# Protein content of the embryonic day 15.5 mouse lens (rows 1–143 of 3162)

Whole lenses were dissected from wild-type C57BL/6J mouse embryos at embryonic day 15.5 and their proteins measured by isobaric-tag mass spectrometry. At this stage the lens is still actively forming new fiber cells from its epithelium. It is surrounded by a vascular network, the tunica vasculosa lentis, that regresses in the first weeks after birth.

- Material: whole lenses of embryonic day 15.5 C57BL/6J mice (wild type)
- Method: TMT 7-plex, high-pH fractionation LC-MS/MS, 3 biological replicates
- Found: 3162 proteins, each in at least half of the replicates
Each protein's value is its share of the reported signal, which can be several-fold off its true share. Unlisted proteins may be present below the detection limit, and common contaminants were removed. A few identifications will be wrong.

{"gene": "Cryaa", "accession": "P24622", "protein name": "Alpha-crystallin A chain", "amount (%)": 12, "found in": "3/3"}
{"gene": "Crybb1", "accession": "Q9WVJ5", "protein name": "Beta-crystallin B1", "amount (%)": 6.9, "found in": "3/3"}
{"gene": "Crybb3", "accession": "Q9JJU9", "protein name": "Beta-crystallin B3", "amount (%)": 6.6, "found in": "3/3"}
{"gene": "Cryge/Cryga/Crygf/…", "accession": "Q03740", "protein name": "Gamma-crystallin E", "amount (%)": 3.4, "found in": "3/3"}
{"gene": "Cryga", "accession": "P04345", "protein name": "Gamma-crystallin A", "amount (%)": 2.7, "found in": "3/3"}
{"gene": "Crygb/Crygc", "accession": "P04344", "protein name": "Gamma-crystallin B", "amount (%)": 2.4, "found in": "3/3"}
{"gene": "Eef1a1", "accession": "P10126", "protein name": "Elongation factor 1-alpha 1", "amount (%)": 2.1, "found in": "3/3"}
{"gene": "Cryba1", "accession": "P02525", "protein name": "Beta-crystallin A1", "amount (%)": 1.5, "found in": "3/3"}
{"gene": "Crygc", "accession": "Q61597", "protein name": "Gamma-crystallin C", "amount (%)": 1, "found in": "3/3"}
{"gene": "Hspa8/Hspa1b/Hspa2", "accession": "P63017", "protein name": "Heat shock cognate 71 kDa protein", "amount (%)": 1, "found in": "3/3"}
{"gene": "Hsp90aa1/Hsp90ab1", "accession": "P07901", "protein name": "Heat shock protein HSP 90-alpha", "amount (%)": 0.83, "found in": "3/3"}
{"gene": "Cryba4", "accession": "Q9JJV0", "protein name": "Beta-crystallin A4", "amount (%)": 0.81, "found in": "3/3"}
{"gene": "Eno1", "accession": "P17182", "protein name": "Alpha-enolase", "amount (%)": 0.81, "found in": "3/3"}
{"gene": "Vim", "accession": "P20152", "protein name": "Vimentin", "amount (%)": 0.79, "found in": "3/3"}
{"gene": "Gapdh", "accession": "P16858", "protein name": "Glyceraldehyde-3-phosphate dehydrogenase", "amount (%)": 0.77, "found in": "3/3"}
{"gene": "Ppia", "accession": "P17742", "protein name": "Peptidyl-prolyl cis-trans isomerase A", "amount (%)": 0.77, "found in": "3/3"}
{"gene": "H1-4/H1-2/H1-3", "accession": "P43274", "protein name": "Histone H1.4", "amount (%)": 0.76, "found in": "3/3"}
{"gene": "Cryba2", "accession": "Q9JJV1", "protein name": "Beta-crystallin A2", "amount (%)": 0.76, "found in": "3/3"}
{"gene": "Tuba1a/Tuba4a", "accession": "P68369", "protein name": "Tubulin alpha-1A chain", "amount (%)": 0.73, "found in": "3/3"}
{"gene": "Eef2", "accession": "P58252", "protein name": "Elongation factor 2", "amount (%)": 0.71, "found in": "3/3"}
{"gene": "Actb/Acta2/Actc1", "accession": "P60710", "protein name": "Actin, cytoplasmic 1", "amount (%)": 0.71, "found in": "3/3"}
{"gene": "Pkm", "accession": "P52480", "protein name": "Pyruvate kinase PKM", "amount (%)": 0.66, "found in": "3/3"}
{"gene": "Sptan1", "accession": "P16546", "protein name": "Spectrin alpha chain, non-erythrocytic 1", "amount (%)": 0.64, "found in": "3/3"}
{"gene": "Cryab", "accession": "P23927", "protein name": "Alpha-crystallin B chain", "amount (%)": 0.64, "found in": "3/3"}
{"gene": "Hsp90ab1", "accession": "P11499", "protein name": "Heat shock protein HSP 90-beta", "amount (%)": 0.61, "found in": "3/3"}
{"gene": "Capn3", "accession": "Q64691", "protein name": "Calpain-3", "amount (%)": 0.54, "found in": "3/3"}
{"gene": "Actbl2/Actb/Acta2/…", "accession": "Q8BFZ3", "protein name": "Beta-actin-like protein 2", "amount (%)": 0.51, "found in": "3/3"}
{"gene": "Hspa5/Hspa8/Hspa1b/…", "accession": "P20029", "protein name": "Endoplasmic reticulum chaperone BiP", "amount (%)": 0.49, "found in": "3/3"}
{"gene": "Crygn", "accession": "Q8VHL5", "protein name": "Gamma-crystallin N", "amount (%)": 0.47, "found in": "3/3"}
{"gene": "H2bc14/H2bc26", "accession": "P10854", "protein name": "Histone H2B type 1-M", "amount (%)": 0.46, "found in": "3/3"}
{"gene": "Ywhah/Ywhaq/Ywhag/…", "accession": "P68510", "protein name": "14-3-3 protein eta", "amount (%)": 0.39, "found in": "3/3"}
{"gene": "Gja8", "accession": "P28236", "protein name": "Gap junction alpha-8 protein", "amount (%)": 0.38, "found in": "3/3"}
{"gene": "Sptbn1/Sptb", "accession": "Q62261", "protein name": "Spectrin beta chain, non-erythrocytic 1", "amount (%)": 0.36, "found in": "3/3"}
{"gene": "Vcp", "accession": "Q01853", "protein name": "Transitional endoplasmic reticulum ATPase", "amount (%)": 0.35, "found in": "3/3"}
{"gene": "Ncl", "accession": "P09405", "protein name": "Nucleolin", "amount (%)": 0.33, "found in": "3/3"}
{"gene": "Eef1g", "accession": "Q9D8N0", "protein name": "Elongation factor 1-gamma", "amount (%)": 0.32, "found in": "3/3"}
{"gene": "Tkt", "accession": "P40142", "protein name": "Transketolase", "amount (%)": 0.29, "found in": "3/3"}
{"gene": "Hspd1", "accession": "P63038", "protein name": "60 kDa heat shock protein, mitochondrial", "amount (%)": 0.28, "found in": "3/3"}
{"gene": "Tubb2a/Tubb4a/Tubb3/…", "accession": "Q7TMM9", "protein name": "Tubulin beta-2A chain", "amount (%)": 0.28, "found in": "3/3"}
{"gene": "Aldh1a1", "accession": "P24549", "protein name": "Aldehyde dehydrogenase 1A1", "amount (%)": 0.27, "found in": "3/3"}
{"gene": "Ezr", "accession": "P26040", "protein name": "Ezrin", "amount (%)": 0.27, "found in": "3/3"}
{"gene": "Calr", "accession": "P14211", "protein name": "Calreticulin", "amount (%)": 0.26, "found in": "3/3"}
{"gene": "Hsp90b1", "accession": "P08113", "protein name": "Endoplasmin", "amount (%)": 0.26, "found in": "3/3"}
{"gene": "Hnrnpa2b1/Hnrnpa1/Hnrnpa0/…", "accession": "O88569", "protein name": "Heterogeneous nuclear ribonucleoproteins A2/B1", "amount (%)": 0.26, "found in": "3/3"}
{"gene": "Aldh1a7/Aldh2/Aldh1a3/…", "accession": "O35945", "protein name": "Aldehyde dehydrogenase, cytosolic 1", "amount (%)": 0.25, "found in": "3/3"}
{"gene": "Nap1l1/Nap1l4", "accession": "P28656", "protein name": "Nucleosome assembly protein 1-like 1", "amount (%)": 0.24, "found in": "3/3"}
{"gene": "Gsn", "accession": "P13020", "protein name": "Gelsolin", "amount (%)": 0.23, "found in": "3/3"}
{"gene": "Pgk1", "accession": "P09411", "protein name": "Phosphoglycerate kinase 1", "amount (%)": 0.23, "found in": "3/3"}
{"gene": "Prdx1/Prdx4", "accession": "P35700", "protein name": "Peroxiredoxin-1", "amount (%)": 0.23, "found in": "3/3"}
{"gene": "Pdia3", "accession": "P27773", "protein name": "Protein disulfide-isomerase A3", "amount (%)": 0.22, "found in": "3/3"}
{"gene": "Pdia6", "accession": "Q922R8", "protein name": "Protein disulfide-isomerase A6", "amount (%)": 0.22, "found in": "3/3"}
{"gene": "Nme2/Nme1", "accession": "Q01768", "protein name": "Nucleoside diphosphate kinase B", "amount (%)": 0.21, "found in": "3/3"}
{"gene": "Bfsp1", "accession": "A2AMT1", "protein name": "Filensin", "amount (%)": 0.21, "found in": "3/3"}
{"gene": "Plec", "accession": "Q9QXS1", "protein name": "Plectin", "amount (%)": 0.21, "found in": "3/3"}
{"gene": "Eif4a1/Eif4a2/Eif4a3", "accession": "P60843", "protein name": "Eukaryotic initiation factor 4A-I", "amount (%)": 0.21, "found in": "3/3"}
{"gene": "Rps3", "accession": "P62908", "protein name": "Small ribosomal subunit protein uS3", "amount (%)": 0.2, "found in": "3/3"}
{"gene": "Ipo5", "accession": "Q8BKC5", "protein name": "Importin-5", "amount (%)": 0.2, "found in": "3/3"}
{"gene": "Hbb-bh1/Hbb-y", "accession": "P04444", "protein name": "Hemoglobin subunit beta-H1", "amount (%)": 0.19, "found in": "3/3"}
{"gene": "Bfsp2", "accession": "Q6NVD9", "protein name": "Phakinin", "amount (%)": 0.19, "found in": "3/3"}
{"gene": "Eef1b", "accession": "O70251", "protein name": "Elongation factor 1-beta", "amount (%)": 0.18, "found in": "3/3"}
{"gene": "Aldoa", "accession": "P05064", "protein name": "Fructose-bisphosphate aldolase A", "amount (%)": 0.18, "found in": "3/3"}
{"gene": "Crybb2", "accession": "P62696", "protein name": "Beta-crystallin B2", "amount (%)": 0.18, "found in": "3/3"}
{"gene": "Crygs", "accession": "O35486", "protein name": "Gamma-crystallin S", "amount (%)": 0.17, "found in": "3/3"}
{"gene": "Canx", "accession": "P35564", "protein name": "Calnexin", "amount (%)": 0.17, "found in": "3/3"}
{"gene": "Npm1", "accession": "Q61937", "protein name": "Nucleophosmin", "amount (%)": 0.17, "found in": "3/3"}
{"gene": "Rdx/Msn/Ezr", "accession": "P26043", "protein name": "Radixin", "amount (%)": 0.17, "found in": "3/3"}
{"gene": "Hspa4", "accession": "Q61316", "protein name": "Heat shock 70 kDa protein 4", "amount (%)": 0.17, "found in": "3/3"}
{"gene": "Ywhae", "accession": "P62259", "protein name": "14-3-3 protein epsilon", "amount (%)": 0.17, "found in": "3/3"}
{"gene": "Rps19", "accession": "Q9CZX8", "protein name": "Small ribosomal subunit protein eS19", "amount (%)": 0.16, "found in": "3/3"}
{"gene": "Ywhaz", "accession": "P63101", "protein name": "14-3-3 protein zeta/delta", "amount (%)": 0.16, "found in": "3/3"}
{"gene": "Cotl1", "accession": "Q9CQI6", "protein name": "Coactosin-like protein", "amount (%)": 0.16, "found in": "3/3"}
{"gene": "Uba1", "accession": "Q02053", "protein name": "Ubiquitin-like modifier-activating enzyme 1", "amount (%)": 0.16, "found in": "3/3"}
{"gene": "Ppib/Ppic/Ppia/…", "accession": "P24369", "protein name": "Peptidyl-prolyl cis-trans isomerase B", "amount (%)": 0.16, "found in": "3/3"}
{"gene": "H1-2/H1-3", "accession": "P15864", "protein name": "Histone H1.2", "amount (%)": 0.16, "found in": "3/3"}
{"gene": "Calm2", "accession": "P0DP27", "protein name": "Calmodulin-2", "amount (%)": 0.16, "found in": "3/3"}
{"gene": "Tpi1", "accession": "P17751", "protein name": "Triosephosphate isomerase", "amount (%)": 0.15, "found in": "3/3"}
{"gene": "Crygd", "accession": "P04342", "protein name": "Gamma-crystallin D", "amount (%)": 0.15, "found in": "3/3"}
{"gene": "Rpl3", "accession": "P27659", "protein name": "Large ribosomal subunit protein uL3", "amount (%)": 0.15, "found in": "3/3"}
{"gene": "Stip1", "accession": "Q60864", "protein name": "Stress-induced-phosphoprotein 1", "amount (%)": 0.15, "found in": "3/3"}
{"gene": "H4c1", "accession": "P62806", "protein name": "Histone H4", "amount (%)": 0.15, "found in": "3/3"}
{"gene": "Prdx2", "accession": "Q61171", "protein name": "Peroxiredoxin-2", "amount (%)": 0.15, "found in": "3/3"}
{"gene": "H2ac20/H2ac21/H2ac8/…", "accession": "Q64523", "protein name": "Histone H2A type 2-C", "amount (%)": 0.15, "found in": "3/3"}
{"gene": "Uba52/Rps27a/Ubc", "accession": "P62984", "protein name": "Ubiquitin-ribosomal protein eL40 fusion protein", "amount (%)": 0.15, "found in": "2/3"}
{"gene": "Hnrnpk", "accession": "P61979", "protein name": "Heterogeneous nuclear ribonucleoprotein K", "amount (%)": 0.15, "found in": "3/3"}
{"gene": "Rack1", "accession": "P68040", "protein name": "Small ribosomal subunit protein RACK1", "amount (%)": 0.15, "found in": "3/3"}
{"gene": "Slc25a4/Slc25a5", "accession": "P48962", "protein name": "ADP/ATP translocase 1", "amount (%)": 0.14, "found in": "3/3"}
{"gene": "Rpl4", "accession": "Q9D8E6", "protein name": "Large ribosomal subunit protein uL4", "amount (%)": 0.14, "found in": "3/3"}
{"gene": "Tpt1", "accession": "P63028", "protein name": "Translationally-controlled tumor protein", "amount (%)": 0.14, "found in": "3/3"}
{"gene": "H1-5", "accession": "P43276", "protein name": "Histone H1.5", "amount (%)": 0.14, "found in": "3/3"}
{"gene": "Rps2", "accession": "P25444", "protein name": "Small ribosomal subunit protein uS5", "amount (%)": 0.13, "found in": "3/3"}
{"gene": "Pfn1", "accession": "P62962", "protein name": "Profilin-1", "amount (%)": 0.13, "found in": "3/3"}
{"gene": "Cct8", "accession": "P42932", "protein name": "T-complex protein 1 subunit theta", "amount (%)": 0.13, "found in": "3/3"}
{"gene": "Atp5f1a", "accession": "Q03265", "protein name": "ATP synthase F(1) complex subunit alpha, mitochondrial", "amount (%)": 0.13, "found in": "3/3"}
{"gene": "Gss", "accession": "P51855", "protein name": "Glutathione synthetase", "amount (%)": 0.13, "found in": "3/3"}
{"gene": "Dync1h1", "accession": "Q9JHU4", "protein name": "Cytoplasmic dynein 1 heavy chain 1", "amount (%)": 0.13, "found in": "3/3"}
{"gene": "Gstp1", "accession": "P19157", "protein name": "Glutathione S-transferase P 1", "amount (%)": 0.13, "found in": "3/3"}
{"gene": "Pgam1/Pgam2", "accession": "Q9DBJ1", "protein name": "Phosphoglycerate mutase 1", "amount (%)": 0.13, "found in": "3/3"}
{"gene": "Cltc", "accession": "Q68FD5", "protein name": "Clathrin heavy chain 1", "amount (%)": 0.12, "found in": "3/3"}
{"gene": "P4hb", "accession": "P09103", "protein name": "Protein disulfide-isomerase", "amount (%)": 0.12, "found in": "3/3"}
{"gene": "Rps3a", "accession": "P97351", "protein name": "Small ribosomal subunit protein eS1", "amount (%)": 0.12, "found in": "3/3"}
{"gene": "Pdia4", "accession": "P08003", "protein name": "Protein disulfide-isomerase A4", "amount (%)": 0.12, "found in": "3/3"}
{"gene": "Serbp1", "accession": "Q9CY58", "protein name": "SERPINE1 mRNA-binding protein 1", "amount (%)": 0.12, "found in": "3/3"}
{"gene": "H3-5/H3c1/H3c2", "accession": "P02301", "protein name": "Histone H3.3C", "amount (%)": 0.12, "found in": "3/3"}
{"gene": "Uchl1", "accession": "Q9R0P9", "protein name": "Ubiquitin carboxyl-terminal hydrolase isozyme L1", "amount (%)": 0.12, "found in": "3/3"}
{"gene": "Ldha", "accession": "P06151", "protein name": "L-lactate dehydrogenase A chain", "amount (%)": 0.12, "found in": "3/3"}
{"gene": "Gdi2", "accession": "Q61598", "protein name": "Rab GDP dissociation inhibitor beta", "amount (%)": 0.12, "found in": "3/3"}
{"gene": "Fasn", "accession": "P19096", "protein name": "Fatty acid synthase", "amount (%)": 0.12, "found in": "3/3"}
{"gene": "Rpl6", "accession": "P47911", "protein name": "Large ribosomal subunit protein eL6", "amount (%)": 0.11, "found in": "3/3"}
{"gene": "Nap1l4", "accession": "Q78ZA7", "protein name": "Nucleosome assembly protein 1-like 4", "amount (%)": 0.11, "found in": "3/3"}
{"gene": "Cct2", "accession": "P80314", "protein name": "T-complex protein 1 subunit beta", "amount (%)": 0.11, "found in": "3/3"}
{"gene": "Hspe1", "accession": "Q64433", "protein name": "10 kDa heat shock protein, mitochondrial", "amount (%)": 0.11, "found in": "3/3"}
{"gene": "Rpl12", "accession": "P35979", "protein name": "Large ribosomal subunit protein uL11", "amount (%)": 0.11, "found in": "3/3"}
{"gene": "Tmsb4x", "accession": "P20065", "protein name": "Thymosin beta-4", "amount (%)": 0.11, "found in": "3/3"}
{"gene": "Rpl11", "accession": "Q9CXW4", "protein name": "Large ribosomal subunit protein uL5", "amount (%)": 0.11, "found in": "3/3"}
{"gene": "Rplp0", "accession": "P14869", "protein name": "Large ribosomal subunit protein uL10", "amount (%)": 0.11, "found in": "3/3"}
{"gene": "Rpl7", "accession": "P14148", "protein name": "Large ribosomal subunit protein uL30", "amount (%)": 0.11, "found in": "3/3"}
{"gene": "Atp5f1b", "accession": "P56480", "protein name": "ATP synthase F(1) complex catalytic subunit beta, mitochondrial", "amount (%)": 0.1, "found in": "3/3"}
{"gene": "Rps13", "accession": "P62301", "protein name": "Small ribosomal subunit protein uS15", "amount (%)": 0.1, "found in": "3/3"}
{"gene": "Alb", "accession": "P07724", "protein name": "Albumin", "amount (%)": 0.1, "found in": "3/3"}
{"gene": "Cct6a", "accession": "P80317", "protein name": "T-complex protein 1 subunit zeta", "amount (%)": 0.1, "found in": "3/3"}
{"gene": "Cct4", "accession": "P80315", "protein name": "T-complex protein 1 subunit delta", "amount (%)": 0.1, "found in": "3/3"}
{"gene": "Eif5a", "accession": "P63242", "protein name": "Eukaryotic translation initiation factor 5A-1", "amount (%)": 0.1, "found in": "3/3"}
{"gene": "Kpnb1", "accession": "P70168", "protein name": "Importin subunit beta-1", "amount (%)": 0.099, "found in": "3/3"}
{"gene": "Rpsa", "accession": "P14206", "protein name": "Small ribosomal subunit protein uS2", "amount (%)": 0.098, "found in": "3/3"}
{"gene": "Eef1d", "accession": "P57776", "protein name": "Elongation factor 1-delta", "amount (%)": 0.097, "found in": "3/3"}
{"gene": "Afp", "accession": "P02772", "protein name": "Alpha-fetoprotein", "amount (%)": 0.096, "found in": "3/3"}
{"gene": "Idh1/Idh2", "accession": "O88844", "protein name": "Isocitrate dehydrogenase [NADP] cytoplasmic", "amount (%)": 0.096, "found in": "3/3"}
{"gene": "Mdh2", "accession": "P08249", "protein name": "Malate dehydrogenase, mitochondrial", "amount (%)": 0.094, "found in": "3/3"}
{"gene": "Ank2", "accession": "Q8C8R3", "protein name": "Ankyrin-2", "amount (%)": 0.094, "found in": "3/3"}
{"gene": "Cct3", "accession": "P80318", "protein name": "T-complex protein 1 subunit gamma", "amount (%)": 0.093, "found in": "3/3"}
{"gene": "Rps10", "accession": "P63325", "protein name": "Small ribosomal subunit protein eS10", "amount (%)": 0.093, "found in": "3/3"}
{"gene": "Pabpc1", "accession": "P29341", "protein name": "Polyadenylate-binding protein 1", "amount (%)": 0.092, "found in": "3/3"}
{"gene": "Cct7", "accession": "P80313", "protein name": "T-complex protein 1 subunit eta", "amount (%)": 0.091, "found in": "3/3"}
{"gene": "Rpl13", "accession": "P47963", "protein name": "Large ribosomal subunit protein eL13", "amount (%)": 0.091, "found in": "3/3"}
{"gene": "Pygm/Pygb", "accession": "Q9WUB3", "protein name": "Glycogen phosphorylase, muscle form", "amount (%)": 0.089, "found in": "3/3"}
{"gene": "Ran", "accession": "P62827", "protein name": "GTP-binding nuclear protein Ran", "amount (%)": 0.089, "found in": "3/3"}
{"gene": "Cct5", "accession": "P80316", "protein name": "T-complex protein 1 subunit epsilon", "amount (%)": 0.087, "found in": "3/3"}
{"gene": "Rpl5", "accession": "P47962", "protein name": "Large ribosomal subunit protein uL18", "amount (%)": 0.087, "found in": "3/3"}
{"gene": "Gfap/Krt79/Krt76/…", "accession": "P03995", "protein name": "Glial fibrillary acidic protein", "amount (%)": 0.086, "found in": "3/3"}
{"gene": "Hmgb1", "accession": "P63158", "protein name": "High mobility group protein B1", "amount (%)": 0.086, "found in": "3/3"}
{"gene": "Hnrnpu", "accession": "Q8VEK3", "protein name": "Heterogeneous nuclear ribonucleoprotein U", "amount (%)": 0.085, "found in": "3/3"}
{"gene": "Myh9", "accession": "Q8VDD5", "protein name": "Myosin-9", "amount (%)": 0.084, "found in": "3/3"}
{"gene": "Pcbp2/Pcbp4/Pcbp1/…", "accession": "Q61990", "protein name": "Poly(rC)-binding protein 2", "amount (%)": 0.084, "found in": "3/3"}

Alpha-, beta- and gamma-crystallins lead the list, as expected for lens. Histones, translation elongation factors, chaperones and vimentin also rank high, which fits a young lens whose fiber cells still hold nuclei and are busy making protein. Because of the surrounding vascular tunic, some blood-derived proteins are carried along with the dissected lens.